## Gallus gallus UPF2 regulator of nonsense mediated mRNA decay (UPF2)

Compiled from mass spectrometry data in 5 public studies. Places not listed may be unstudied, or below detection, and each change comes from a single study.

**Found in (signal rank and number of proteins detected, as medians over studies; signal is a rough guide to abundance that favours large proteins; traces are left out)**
- bursa of Fabricius (Gallus gallus with Reticuloendotheliosis virus): no. 880 of 5600 (1 study)
- chondrogenic micromass culture: no. 1800 of 5900 (1 study)
- midbrain: no. 2500 of 5800 (1 study)
- DT40 cells: no. 2500 of 5100 (2 studies, 2300 to 2800)